Hn1l HN1-like protein in Mus musculus

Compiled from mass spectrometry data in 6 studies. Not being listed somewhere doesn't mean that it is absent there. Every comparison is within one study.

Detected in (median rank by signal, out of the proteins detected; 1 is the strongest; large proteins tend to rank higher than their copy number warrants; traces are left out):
Hepa 1-6 cells | no. 680 of 4500 (1 study)
ML-1 cells | no. 2900 of 7000 (1 study)
MH22a cells | no. 3000 of 6300 (1 study)
bone marrow-derived macrophages | no. 3200 of 6100 (1 study)
N9 microglia | no. 4200 of 6300 (1 study)
NSC-34 cells | no. 4400 of 6300 (1 study)

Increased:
Ndufs4 knockout vs non-targeting control — allograft tumors of mouse melanoma cells grown in C57BL/6 mice — 1.9× (n=4)

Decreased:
tirapazamine-resistant subline (kept in 5 µM tirapazamine) vs parental line — mouse MH22a hepatoma cells — 1.3× (n=3)